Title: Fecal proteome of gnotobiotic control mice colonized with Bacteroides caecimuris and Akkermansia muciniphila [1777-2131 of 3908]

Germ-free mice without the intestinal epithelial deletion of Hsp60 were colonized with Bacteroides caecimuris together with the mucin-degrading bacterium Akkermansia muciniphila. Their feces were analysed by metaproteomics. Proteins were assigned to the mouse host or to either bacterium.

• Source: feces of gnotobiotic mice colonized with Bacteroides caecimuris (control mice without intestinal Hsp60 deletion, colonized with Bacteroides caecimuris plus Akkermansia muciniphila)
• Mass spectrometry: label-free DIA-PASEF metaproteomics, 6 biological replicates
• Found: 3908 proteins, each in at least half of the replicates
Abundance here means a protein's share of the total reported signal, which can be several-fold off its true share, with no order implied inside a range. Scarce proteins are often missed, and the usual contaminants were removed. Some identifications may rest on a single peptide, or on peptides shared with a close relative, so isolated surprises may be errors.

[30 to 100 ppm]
• A4V03_00120 (DUF5018 domain-containing protein) from Bacteroides caecimuris
• A4V03_00125 (RagB/SusD family nutrient uptake outer membrane protein) from Bacteroides caecimuris
• A4V03_00290 (MFS transporter) from Bacteroides caecimuris
• A4V03_00365 (Antitoxin) from Bacteroides caecimuris
• A4V03_00450 (histidine kinase) from Bacteroides caecimuris
• A4V03_00875 (AraC family transcriptional regulator) from Bacteroides caecimuris
• A4V03_00980 (Peptidyl-prolyl cis-trans isomerase) from Bacteroides caecimuris
• A4V03_00985 (Peptidase M16) from Bacteroides caecimuris
• A4V03_01095 (PSP1 C-terminal domain-containing protein) from Bacteroides caecimuris
• A4V03_01145 (DUF177 domain-containing protein) from Bacteroides caecimuris
• A4V03_01510 (Uncharacterized protein) from Bacteroides caecimuris
• A4V03_01515 (Uncharacterized protein) from Bacteroides caecimuris
• A4V03_01525 (Uncharacterized protein) from Bacteroides caecimuris
• A4V03_01635 (Aminotransferase) from Bacteroides caecimuris
• A4V03_01925 (Lipid-A-disaccharide synthase) from Bacteroides caecimuris
• A4V03_02270 (beta-galactosidase) from Bacteroides caecimuris
• A4V03_02355 (Rhamnogalacturonan lyase) from Bacteroides caecimuris
• A4V03_02370 (histidine kinase) from Bacteroides caecimuris
• A4V03_02460 (TetR family transcriptional regulator) from Bacteroides caecimuris
• A4V03_02825 (Uncharacterized protein) from Bacteroides caecimuris
• A4V03_03165 (Hemolysin) from Bacteroides caecimuris
• A4V03_03190 (Sigma-54-dependent Fis family transcriptional regulator) from Bacteroides caecimuris
• A4V03_03285 (Heparinase) from Bacteroides caecimuris
• A4V03_03965 (GNAT family N-acetyltransferase) from Bacteroides caecimuris
• A4V03_04050 (Alcohol dehydrogenase) from Bacteroides caecimuris
• A4V03_04135 (ATP-binding protein) from Bacteroides caecimuris
• A4V03_04150 (Uncharacterized protein) from Bacteroides caecimuris
• A4V03_04275 (Outer membrane protein beta-barrel domain-containing protein) from Bacteroides caecimuris
• A4V03_04490 (Calpastatin) from Bacteroides caecimuris
• A4V03_04550 (Peptidase S9 prolyl oligopeptidase catalytic domain-containing protein) from Bacteroides caecimuris
• A4V03_04750 (histidine kinase) from Bacteroides caecimuris
• A4V03_05270 (Recombinase) from Bacteroides caecimuris
• A4V03_05700 (Peptidase S41) from Bacteroides caecimuris
• A4V03_05970 (DUF4369 domain-containing protein) from Bacteroides caecimuris
• A4V03_06310 (YgiQ family radical SAM protein) from Bacteroides caecimuris
• A4V03_06325 (Xanthan lyase) from Bacteroides caecimuris
• A4V03_06390 (Efflux transporter periplasmic adaptor subunit) from Bacteroides caecimuris
• A4V03_06575 (Arabinan endo-1,5-alpha-L-arabinosidase) from Bacteroides caecimuris
• A4V03_06635 (Sodium:solute symporter) from Bacteroides caecimuris
• A4V03_06715 (Phenylacetate-coenzyme A ligase) from Bacteroides caecimuris
• A4V03_06775 (N-acylglucosamine 2-epimerase) from Bacteroides caecimuris
• A4V03_06805 (Hydrolase) from Bacteroides caecimuris
• A4V03_06905 (Probable ATP-binding protein YbiT) from Bacteroides caecimuris
• A4V03_06910 (AAA-ATPase-like domain-containing protein) from Bacteroides caecimuris
• A4V03_06940 (Uncharacterized protein) from Bacteroides caecimuris
• A4V03_07100 (Carboxypeptidase-like regulatory domain-containing protein) from Bacteroides caecimuris
• A4V03_07175 (Uncharacterized protein) from Bacteroides caecimuris
• A4V03_07330 (AraC family transcriptional regulator) from Bacteroides caecimuris
• A4V03_07350 (Oligopeptide transporter, OPT family) from Bacteroides caecimuris
• A4V03_08120 (N-acetyltransferase domain-containing protein) from Bacteroides caecimuris
• A4V03_08160 (Oxidoreductase) from Bacteroides caecimuris
• A4V03_08340 (Aerotolerance regulator BatA) from Bacteroides caecimuris
• A4V03_08775 (MBL fold metallo-hydrolase) from Bacteroides caecimuris
• A4V03_08910 (TIGR02453 family protein) from Bacteroides caecimuris
• A4V03_08960 (Peptidase M16) from Bacteroides caecimuris
• A4V03_09430 (DUF1573 domain-containing protein) from Bacteroides caecimuris
• A4V03_09445 (Uncharacterized protein) from Bacteroides caecimuris
• A4V03_09515 (Thiamine phosphate synthase) from Bacteroides caecimuris
• A4V03_09840 (AAA family ATPase) from Bacteroides caecimuris
• A4V03_09945 (Glycosyl transferase) from Bacteroides caecimuris
• A4V03_09965 (LicD family protein) from Bacteroides caecimuris
• A4V03_09985 (Alpha-L-glutamate ligase-related protein ATP-grasp domain-containing protein) from Bacteroides caecimuris
• A4V03_10065 (Peptidase M23) from Bacteroides caecimuris
• A4V03_10120 (Addiction module toxin RelE) from Bacteroides caecimuris
• A4V03_10285 (Transporter) from Bacteroides caecimuris
• A4V03_10305 (Transcriptional regulator) from Bacteroides caecimuris
• A4V03_10715 (Formate acetyltransferase) from Bacteroides caecimuris
• A4V03_10750 (Iron dicitrate transport regulator FecR) from Bacteroides caecimuris
• A4V03_10995 (Serine protease) from Bacteroides caecimuris
• A4V03_11055 (UDP-glucose 4-epimerase) from Bacteroides caecimuris
• A4V03_11275 (YtxH domain-containing protein) from Bacteroides caecimuris
• A4V03_11305 (8-amino-7-oxononanoate synthase) from Bacteroides caecimuris
• A4V03_11345 (PKD domain-containing protein) from Bacteroides caecimuris
• A4V03_11415 (Fucose isomerase) from Bacteroides caecimuris
• A4V03_11430 (Histidinol-phosphatase) from Bacteroides caecimuris
• A4V03_11440 (DUF3805 domain-containing protein) from Bacteroides caecimuris
• A4V03_11705 (YtxH domain-containing protein) from Bacteroides caecimuris
• A4V03_11885 (Cell filamentation protein Fic) from Bacteroides caecimuris
• A4V03_12145 (AAA family ATPase) from Bacteroides caecimuris
• A4V03_12230 (Type I pullulanase) from Bacteroides caecimuris
• A4V03_12520 (dTDP-4-dehydrorhamnose reductase) from Bacteroides caecimuris
• A4V03_12580 (AAA family ATPase) from Bacteroides caecimuris
• A4V03_12590 (AAA family ATPase) from Bacteroides caecimuris
• A4V03_12805 (Uncharacterized protein) from Bacteroides caecimuris
• A4V03_12810 (Uncharacterized protein) from Bacteroides caecimuris
• A4V03_13255 (DUF3843 family protein) from Bacteroides caecimuris
• A4V03_13425 (Isoprenyl synthetase) from Bacteroides caecimuris
• A4V03_13430 (Energy transducer TonB) from Bacteroides caecimuris
• A4V03_13480 (Citrate synthase) from Bacteroides caecimuris
• A4V03_13515 (Acetolactate synthase) from Bacteroides caecimuris
• A4V03_13650 (FMN reductase) from Bacteroides caecimuris
• A4V03_13790 (Kinase) from Bacteroides caecimuris
• A4V03_13895 (Uncharacterized protein) from Bacteroides caecimuris
• A4V03_13925 (histidine kinase) from Bacteroides caecimuris
• A4V03_14075 (Transmembrane protein) from Bacteroides caecimuris
• A4V03_14100 (DNA polymerase III subunit alpha) from Bacteroides caecimuris
• A4V03_14185 (SusF/SusE family outer membrane protein) from Bacteroides caecimuris
• A4V03_14605 (Cofactor-independent phosphoglycerate mutase) from Bacteroides caecimuris
• A4V03_14685 (START-like domain-containing protein) from Bacteroides caecimuris
• A4V03_14885 (Glycosyl hydrolase) from Bacteroides caecimuris
• A4V03_15435 (Lipocalin-like domain-containing protein) from Bacteroides caecimuris
• A4V03_15505 (Metallophosphatase) from Bacteroides caecimuris
• A4V03_15585 (site-specific DNA-methyltransferase (adenine-specific)) from Bacteroides caecimuris
• A4V03_15600 (Type I restriction enzyme endonuclease subunit) from Bacteroides caecimuris
• A4V03_15605 (Uncharacterized protein) from Bacteroides caecimuris
• A4V03_15745 (Peroxiredoxin) from Bacteroides caecimuris
• A4V03_15885 (Uncharacterized protein) from Bacteroides caecimuris
• A4V03_15890 (DUF4303 domain-containing protein) from Bacteroides caecimuris
• A4V03_15925 (Acetyltransferase) from Bacteroides caecimuris
• A4V03_16480 (Hydrolase) from Bacteroides caecimuris
• A4V03_16770 (Peptidase S41) from Bacteroides caecimuris
• A4V03_17330 (Transcriptional regulator) from Bacteroides caecimuris
• A4V03_17425 (histidine kinase) from Bacteroides caecimuris
• A4V03_17565 (RagB/SusD family nutrient uptake outer membrane protein) from Bacteroides caecimuris
• A4V03_17610 (CoA ligase) from Bacteroides caecimuris
• A4V03_17670 (Glycosyl transferase) from Bacteroides caecimuris
• A4V03_17690 (Peptidyl-prolyl cis-trans isomerase) from Bacteroides caecimuris
• A4V03_17845 (AAA family ATPase) from Bacteroides caecimuris
• A4V03_17950 (Cycloisomaltooligosaccharide glucanotransferase) from Bacteroides caecimuris
• A4V03_17955 (DUF5116 domain-containing protein) from Bacteroides caecimuris
• A4V03_18160 (YitT family protein) from Bacteroides caecimuris
• A4V03_18260 (AAA family ATPase) from Bacteroides caecimuris
• A4V03_18480 (Hydrolase TatD) from Bacteroides caecimuris
• A4V03_18505 (DUF4861 domain-containing protein) from Bacteroides caecimuris
• A4V03_18605 (RNA methyltransferase) from Bacteroides caecimuris
• A4V03_18640 (Octaprenyl-diphosphate synthase) from Bacteroides caecimuris
• A4V03_18735 (Dipeptidyl-peptidase) from Bacteroides caecimuris
• A4V03_18745 (Alpha-1,6-mannanase) from Bacteroides caecimuris
• A4V03_19150 (Uncharacterized protein) from Bacteroides caecimuris
• A4V03_19200 (DUF4254 domain-containing protein) from Bacteroides caecimuris
• A4V03_19210 (Glycosyltransferase) from Bacteroides caecimuris
• A4V03_19355 (HSP90 family protein) from Bacteroides caecimuris
• A4V03_19360 (Tetratricopeptide repeat protein) from Bacteroides caecimuris
• A4V03_19415 (Fe-S cluster assembly protein SufB) from Bacteroides caecimuris
• A4V03_19430 (Probable cysteine desulfurase) from Bacteroides caecimuris
• A4V03_19460 (Histidine kinase) from Bacteroides caecimuris
• A4V03_19655 (Deoxyguanosinetriphosphate triphosphohydrolase) from Bacteroides caecimuris
• A4V03_19715 (SusC/RagA family protein) from Bacteroides caecimuris
• A4V03_19735 (Phospholipase) from Bacteroides caecimuris
• A4V03_19965 (DUF2059 domain-containing protein) from Bacteroides caecimuris
• A4V03_20050 (Nuclease) from Bacteroides caecimuris
• Acaa2 (3-ketoacyl-CoA thiolase, mitochondrial) from Mus musculus
• Acadl (Long-chain specific acyl-CoA dehydrogenase, mitochondrial) from Mus musculus
• Acy3 (N-acyl-aromatic-L-amino acid amidohydrolase (carboxylate-forming)) from Mus musculus
• adk (Adenylate kinase) from Akkermansia muciniphila
• Akap4 (A-kinase anchor protein 4) from Mus musculus
• Aldh1a1 (Aldehyde dehydrogenase 1A1) from Mus musculus
• Aldh1a7/Aldh1a1 (Aldehyde dehydrogenase, cytosolic 1) from Mus musculus
• Aldob (Fructose-bisphosphate aldolase B) from Mus musculus
• Amuc_0022 (Lipolytic protein G-D-S-L family) from Akkermansia muciniphila
• Amuc_0026 (Glycosyl hydrolase family 98 putative carbohydrate-binding module domain-containing protein) from Akkermansia muciniphila
• Amuc_0029 (NAD-dependent epimerase/dehydratase) from Akkermansia muciniphila
• Amuc_0036 (YD repeat protein) from Akkermansia muciniphila
• Amuc_0059 (ATPase AAA-2 domain protein) from Akkermansia muciniphila
• Amuc_0097 (ROK family protein) from Akkermansia muciniphila
• Amuc_0133 (ParB-like partition protein) from Akkermansia muciniphila
• Amuc_0148 (Saccharopine dehydrogenase) from Akkermansia muciniphila
• Amuc_0155 (Phosphoglucomutase/phosphomannomutase alpha/beta/alpha domain I) from Akkermansia muciniphila
• Amuc_0166 (Twitching motility protein) from Akkermansia muciniphila
• Amuc_0216 (Enterotoxin) from Akkermansia muciniphila
• Amuc_0222 (Uncharacterized protein) from Akkermansia muciniphila
• Amuc_0235 (Alpha-glucan phosphorylase) from Akkermansia muciniphila
• Amuc_0457 (Phosphoribosylformylglycinamidine cyclo-ligase) from Akkermansia muciniphila
• Amuc_0478 (Polyphosphate kinase-2-related domain-containing protein) from Akkermansia muciniphila
• Amuc_0523 (KpsF/GutQ family protein) from Akkermansia muciniphila
• Amuc_0531 (GreA/GreB family elongation factor) from Akkermansia muciniphila
• Amuc_0533 (Uncharacterized protein) from Akkermansia muciniphila
• Amuc_0543 (Tetratricopeptide repeat protein) from Akkermansia muciniphila
• Amuc_0676 (3-deoxy-8-phosphooctulonate synthase) from Akkermansia muciniphila
• Amuc_0705 (D-3-phosphoglycerate dehydrogenase) from Akkermansia muciniphila
• Amuc_0768 (Ferripyochelin binding protein (Fbp)) from Akkermansia muciniphila
• Amuc_0790 (O-acetylhomoserine/O-acetylserine sulfhydrylase) from Akkermansia muciniphila
• Amuc_0815 (LamG domain-containing protein) from Akkermansia muciniphila
• Amuc_0862 (Anaerobic ribonucleoside-triphosphate reductase) from Akkermansia muciniphila
• Amuc_0969 (Galactokinase) from Akkermansia muciniphila
• Amuc_0990 (PEP-CTERM protein-sorting domain-containing protein) from Akkermansia muciniphila
• Amuc_1026 (Peptidyl-prolyl cis-trans isomerase) from Akkermansia muciniphila
• Amuc_1032 (beta-N-acetylhexosaminidase) from Akkermansia muciniphila
• Amuc_1091 (Cytochrome-c peroxidase) from Akkermansia muciniphila
• Amuc_1099 (Uncharacterized protein) from Akkermansia muciniphila
• Amuc_1124 (Terpene cyclase/mutase family protein) from Akkermansia muciniphila
• Amuc_1185 (LL-diaminopimelate aminotransferase) from Akkermansia muciniphila
• Amuc_1266 (PEP-CTERM protein-sorting domain-containing protein) from Akkermansia muciniphila
• Amuc_1425 (Kelch repeat-containing protein) from Akkermansia muciniphila
• Amuc_1439 (Organic solvent tolerance protein OstA-like protein) from Akkermansia muciniphila
• Amuc_1443 (Tetratricopeptide repeat protein) from Akkermansia muciniphila
• Amuc_1498 (Laccase domain-containing protein) from Akkermansia muciniphila
• Amuc_1525 (Prepilin-type N-terminal cleavage/methylation domain-containing protein) from Akkermansia muciniphila
• Amuc_1569 (Uncharacterized protein) from Akkermansia muciniphila
• Amuc_1586 (Type II secretion system protein E) from Akkermansia muciniphila
• Amuc_1605 (Proton-translocating NADH-quinone oxidoreductase, chain M) from Akkermansia muciniphila
• Amuc_1606 (Proton-translocating NADH-quinone oxidoreductase, chain L) from Akkermansia muciniphila
• Amuc_1631 (Carboxyl-terminal protease) from Akkermansia muciniphila
• Amuc_1638 (Type II and III secretion system protein) from Akkermansia muciniphila
• Amuc_1650 (Acetolactate synthase) from Akkermansia muciniphila
• Amuc_1686 (Beta-galactosidase) from Akkermansia muciniphila
• Amuc_1751 (1,4-alpha-glucan branching enzyme) from Akkermansia muciniphila
• Amuc_1868 (Glycoside hydrolase family 57) from Akkermansia muciniphila
• Amuc_1965 (Aspartokinase) from Akkermansia muciniphila
• Amuc_1970 (Vitamin B12-dependent ribonucleotide reductase) from Akkermansia muciniphila
• Amuc_1995 (Tryptophanase) from Akkermansia muciniphila
• Amuc_2042 (Transporter, hydrophobe/amphiphile efflux-1 (HAE1) family) from Akkermansia muciniphila
• Amuc_2046 (Phosphoesterase) from Akkermansia muciniphila
• Amuc_2103 (Methionine--tRNA ligase) from Akkermansia muciniphila
• Amuc_2126 (PEP-CTERM sorting domain-containing protein) from Akkermansia muciniphila
• Amuc_2129 (Nickel-dependent hydrogenase large subunit) from Akkermansia muciniphila
• Amuc_2134 (DUF4870 domain-containing protein) from Akkermansia muciniphila
• Amuc_2167 (oligopeptidase A) from Akkermansia muciniphila
• apt (Adenine phosphoribosyltransferase) from Bacteroides caecimuris
• Arf5 (ADP-ribosylation factor 5) from Mus musculus
• argR (Arginine repressor) from Bacteroides caecimuris
• aroE (Shikimate dehydrogenase) from Bacteroides caecimuris
• aspS (Aspartate--tRNA(Asp/Asn) ligase) from Akkermansia muciniphila
• C3 (Complement C3) from Mus musculus
• Cdc42/Rac1 (Cell division control protein 42 homolog) from Mus musculus
• Ces1f (Carboxylesterase 1F) from Mus musculus
• Cfap221 (Cilia- and flagella-associated protein 221) from Mus musculus
• Clca3a1 (Calcium-activated chloride channel regulator 3A-1) from Mus musculus
• clpX (ATP-dependent Clp protease ATP-binding subunit ClpX) from Bacteroides caecimuris
• Clxn (Calaxin) from Mus musculus
• Cox5a (Cytochrome c oxidase subunit 5A, mitochondrial) from Mus musculus
• Cpne2 (Copine-2) from Mus musculus
• Cpne3 (Copine-3) from Mus musculus
• Crot (Peroxisomal carnitine O-octanoyltransferase) from Mus musculus
• Cryl1 (Lambda-crystallin homolog) from Mus musculus
• Ctnnb1/Jup (Catenin beta-1) from Mus musculus
• Ctsc (Dipeptidyl peptidase 1) from Mus musculus
• cysC (Adenylyl-sulfate kinase) from Bacteroides caecimuris
• Cystm1 (Cysteine-rich and transmembrane domain-containing protein 1) from Mus musculus
• Ddt (D-dopachrome decarboxylase) from Mus musculus
• der (GTPase Der) from Bacteroides caecimuris
• Dhtkd1 (2-oxoadipate dehydrogenase complex component E1) from Mus musculus
• Dlat (Dihydrolipoyllysine-residue acetyltransferase component of pyruvate dehydrogenase complex, mitochondrial) from Mus musculus
• Dnase1 (Deoxyribonuclease-1) from Mus musculus
• dtd (D-aminoacyl-tRNA deacylase) from Bacteroides caecimuris
• dxs (1-deoxy-D-xylulose-5-phosphate synthase) from Bacteroides caecimuris
• Eif4a2/Eif4a1 (Eukaryotic initiation factor 4A-II) from Mus musculus
• Eif4a3 (Eukaryotic initiation factor 4A-III) from Mus musculus
• Eml5 (Echinoderm microtubule-associated protein-like 5) from Mus musculus
• Eno1 (Alpha-enolase) from Mus musculus
• Eno3 (Beta-enolase) from Mus musculus
• Flnb (Filamin-B) from Mus musculus
• fmt (Methionyl-tRNA formyltransferase) from Bacteroides caecimuris
• Gale (UDP-glucose 4-epimerase) from Mus musculus
• Gapdhs (Glyceraldehyde-3-phosphate dehydrogenase, testis-specific) from Mus musculus
• Gbe1 (1,4-alpha-glucan-branching enzyme) from Mus musculus
• gcvT (Aminomethyltransferase) from Akkermansia muciniphila
• Glo1 (Lactoylglutathione lyase) from Mus musculus
• gltX (Glutamate--tRNA ligase) from Akkermansia muciniphila
• Hba (Hemoglobin subunit alpha) from Mus musculus
• hisA (1-(5-phosphoribosyl)-5-[(5-phosphoribosylamino)methylideneamino] imidazole-4-carboxamide isomerase) from Bacteroides caecimuris
• hisD (Histidinol dehydrogenase) from Bacteroides caecimuris
• Hsp90ab1 (Heat shock protein HSP 90-beta) from Mus musculus
• Hsp90b1/Hsp90ab1 (Endoplasmin) from Mus musculus
• ileS (Isoleucine--tRNA ligase) from Akkermansia muciniphila
• ilvD (Dihydroxy-acid dehydratase) from Akkermansia muciniphila
• Irf2bpl (Probable E3 ubiquitin-protein ligase IRF2BPL) from Mus musculus
• ispD (2-C-methyl-D-erythritol 4-phosphate cytidylyltransferase) from Bacteroides caecimuris
• Isyna1 (Inositol-3-phosphate synthase 1) from Mus musculus
• Itga3 (Integrin alpha-3) from Mus musculus
• Itgb4 (Integrin beta-4) from Mus musculus
• Kif1a/Kif1b (Kinesin-like protein KIF1A) from Mus musculus
• Kmt2d (Histone-lysine N-methyltransferase 2D) from Mus musculus
• Lgals3 (Galectin-3) from Mus musculus
• lysS (Lysine--tRNA ligase) from Akkermansia muciniphila
• map (Methionine aminopeptidase) from Akkermansia muciniphila
• mazG (Nucleoside triphosphate pyrophosphohydrolase) from Bacteroides caecimuris
• menB (1,4-dihydroxy-2-naphthoyl-CoA synthase) from Bacteroides caecimuris
• metA (Homoserine O-acetyltransferase) from Bacteroides caecimuris
• metK (S-adenosylmethionine synthase) from Akkermansia muciniphila
• mfd (Transcription-repair-coupling factor) from Bacteroides caecimuris
• mnmG (tRNA uridine 5-carboxymethylaminomethyl modification enzyme MnmG) from Bacteroides caecimuris
• mreB (Cell shape-determining protein MreB) from Akkermansia muciniphila
• murF (UDP-N-acetylmuramoyl-tripeptide--D-alanyl-D-alanine ligase) from Bacteroides caecimuris
• murG (UDP-N-acetylglucosamine--N-acetylmuramyl-(pentapeptide) pyrophosphoryl-undecaprenol N-acetylglucosamine transferase) from Bacteroides caecimuris
• mutL (DNA mismatch repair protein MutL) from Bacteroides caecimuris
• Myl6 (Myosin light polypeptide 6) from Mus musculus
• Myo1d (Unconventional myosin-Id) from Mus musculus
• Naga (Alpha-N-acetylgalactosaminidase) from Mus musculus
• nnrE (Bifunctional NAD(P)H-hydrate repair enzyme) from Bacteroides caecimuris
• Nt5e (5'-nucleotidase) from Mus musculus
• nuoB (NADH-quinone oxidoreductase subunit B) from Akkermansia muciniphila
• nuoC (NADH-quinone oxidoreductase subunit C/D) from Bacteroides caecimuris
• nuoD (NADH-quinone oxidoreductase subunit D) from Akkermansia muciniphila
• nuoH (NADH-quinone oxidoreductase subunit H) from Akkermansia muciniphila
• nuoI (NADH-quinone oxidoreductase subunit I) from Akkermansia muciniphila
• nusG (Transcription termination/antitermination protein NusG) from Bacteroides caecimuris
• Ogdh (2-oxoglutarate dehydrogenase complex component E1) from Mus musculus
• P03977 (Ig kappa chain V-III region 50S10.1) from Mus musculus
• panC (Pantothenate synthetase) from Bacteroides caecimuris
• Pdilt (Protein disulfide-isomerase-like protein of the testis) from Mus musculus
• pfkA (ATP-dependent 6-phosphofructokinase) from Akkermansia muciniphila
• Pfn1 (Profilin-1) from Mus musculus
• Pgk1 (Phosphoglycerate kinase 1) from Mus musculus
• Plec (Plectin) from Mus musculus
• Pls1 (Plastin-1) from Mus musculus
• Plxnb2 (Plexin-B2) from Mus musculus
• Pold3 (DNA polymerase delta subunit 3) from Mus musculus
• potA (Spermidine/putrescine import ATP-binding protein PotA) from Bacteroides caecimuris
• Ppia (Peptidyl-prolyl cis-trans isomerase A) from Mus musculus
• Ppp1r3a (Protein phosphatase 1 regulatory subunit 3A) from Mus musculus
• Prdx2 (Peroxiredoxin-2) from Mus musculus
• prfA (Peptide chain release factor 1) from Bacteroides caecimuris
• prmA (Ribosomal protein L11 methyltransferase) from Bacteroides caecimuris
• Prom1 (Prominin-1) from Mus musculus
• prs (Ribose-phosphate pyrophosphokinase) from Akkermansia muciniphila
• Prss30 (Serine protease 30) from Mus musculus
• Psma3 (Proteasome subunit alpha type-3) from Mus musculus
• Psma5 (Proteasome subunit alpha type-5) from Mus musculus
• Psmb2 (Proteasome subunit beta type-2) from Mus musculus
• Psmb5 (Proteasome subunit beta type-5) from Mus musculus
• purL (Phosphoribosylformylglycinamidine synthase subunit PurL) from Akkermansia muciniphila
• pyrG (CTP synthase) from Akkermansia muciniphila
• Rab11b (Ras-related protein Rab-11B) from Mus musculus
• Rab18 (Ras-related protein Rab-18) from Mus musculus
• Rab2a (Ras-related protein Rab-2A) from Mus musculus
• Rab7a (Ras-related protein Rab-7a) from Mus musculus
• Rab8a/Rab8b/Rab3a (Ras-related protein Rab-8A) from Mus musculus
• Rac1 (Ras-related C3 botulinum toxin substrate 1) from Mus musculus
• rbfA (Ribosome-binding factor A) from Akkermansia muciniphila
• rbfA (Ribosome-binding factor A) from Bacteroides caecimuris
• recJ (Single-stranded-DNA-specific exonuclease RecJ) from Bacteroides caecimuris
• rhaB (Rhamnulokinase) from Bacteroides caecimuris
• rimM (Ribosome maturation factor RimM) from Bacteroides caecimuris
• rimP (Ribosome maturation factor RimP) from Bacteroides caecimuris
• rnfE (Ion-translocating oxidoreductase complex subunit E) from Bacteroides caecimuris
• Rpgrip1l (Protein fantom) from Mus musculus
• Rpl34 (Large ribosomal subunit protein eL34) from Mus musculus
• rplW (Large ribosomal subunit protein uL23) from Bacteroides caecimuris
• rpmC (Large ribosomal subunit protein uL29) from Akkermansia muciniphila
• rpmJ (Large ribosomal subunit protein bL36) from Akkermansia muciniphila
• Rps3 (Small ribosomal subunit protein uS3) from Mus musculus
• rsmH (Ribosomal RNA small subunit methyltransferase H) from Bacteroides caecimuris
• Scn3a/Scn5a (Sodium channel protein type 3 subunit alpha) from Mus musculus
• Sdha (Succinate dehydrogenase [ubiquinone] flavoprotein subunit, mitochondrial) from Mus musculus
• secA (Protein translocase subunit SecA) from Akkermansia muciniphila
• secD (Multifunctional fusion protein) from Akkermansia muciniphila
• Serpini1 (Neuroserpin) from Mus musculus
• Slc6a20a (Sodium- and chloride-dependent transporter XTRP3A) from Mus musculus
• Smc4 (Structural maintenance of chromosomes protein 4) from Mus musculus
• smpB (SsrA-binding protein) from Bacteroides caecimuris
• Sycn (Syncollin) from Mus musculus
• Synpo2 (Synaptopodin-2) from Mus musculus
• tatC (Sec-independent protein translocase protein TatC) from Bacteroides caecimuris
• tgt (Queuine tRNA-ribosyltransferase) from Bacteroides caecimuris
• thiE (Thiamine-phosphate synthase) from Akkermansia muciniphila
• tilS (tRNA(Ile)-lysidine synthase) from Bacteroides caecimuris
• trpA (Tryptophan synthase alpha chain) from Bacteroides caecimuris
• tsaE (tRNA threonylcarbamoyladenosine biosynthesis protein TsaE) from Bacteroides caecimuris
• Tuba4a (Tubulin alpha-4A chain) from Mus musculus
• Uqcrc1 (Cytochrome b-c1 complex subunit 1, mitochondrial) from Mus musculus
• valS (Valine--tRNA ligase) from Akkermansia muciniphila
• Wdr5 (WD repeat-containing protein 5) from Mus musculus
• ybeY (Endoribonuclease YbeY) from Bacteroides caecimuris
• Ywhaz (14-3-3 protein zeta/delta) from Mus musculus